# Fjoh_2538 Cytochrome c, class I in Flavobacterium johnsoniae

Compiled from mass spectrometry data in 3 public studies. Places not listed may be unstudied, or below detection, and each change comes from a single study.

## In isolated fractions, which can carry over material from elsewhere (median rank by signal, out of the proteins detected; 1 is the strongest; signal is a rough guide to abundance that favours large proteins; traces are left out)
- cultured cells, membranes | #58 of 1700 (2 studies, 12 to 100)
- cultured cells, soluble fraction | #110 of 2400 (1 study)
- cultured cells, outer membrane | #130 of 1800 (1 study)
- cultured cells, culture medium | #120 of 1200 (1 study)